== 5572853 (Uncharacterized protein), Aedes aegypti ==

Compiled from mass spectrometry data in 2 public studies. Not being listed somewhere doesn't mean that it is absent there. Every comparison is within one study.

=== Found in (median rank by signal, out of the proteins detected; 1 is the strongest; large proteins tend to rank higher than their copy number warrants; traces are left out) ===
midgut [rank 920 of 2900 (1 study)]
embryo (Aedes aegypti with Wolbachia pipientis) [rank 620 of 1000 (1 study)]
testis (Aedes aegypti with Wolbachia pipientis) [rank 1600 of 2400 (1 study)]